== Bos taurus C8A, Complement C8 alpha chain ==

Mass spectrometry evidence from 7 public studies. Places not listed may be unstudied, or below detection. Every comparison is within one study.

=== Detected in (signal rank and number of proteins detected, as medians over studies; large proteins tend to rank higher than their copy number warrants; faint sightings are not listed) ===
  blood plasma; #94 of 220 (2 studies, 89 to 98)
  testis; #460 of 4400 (1 study)
  vitreous humor; #810 of 1200 (1 study)
  corpus luteum; #1100 of 1700 (1 study)

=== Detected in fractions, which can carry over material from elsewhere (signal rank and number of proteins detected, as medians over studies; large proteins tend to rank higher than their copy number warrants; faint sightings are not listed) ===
  ovarian medulla, decellularized extracellular matrix; #430 of 2200 (1 study)
  blood serum, filter-retained particles; #300 of 1100 (1 study)

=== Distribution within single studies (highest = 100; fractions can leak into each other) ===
  ovarian medulla decellularized extracellular matrix 100, ovarian cortex decellularized extracellular matrix 75, endometrium decellularized extracellular matrix 22, oviduct decellularized extracellular matrix 14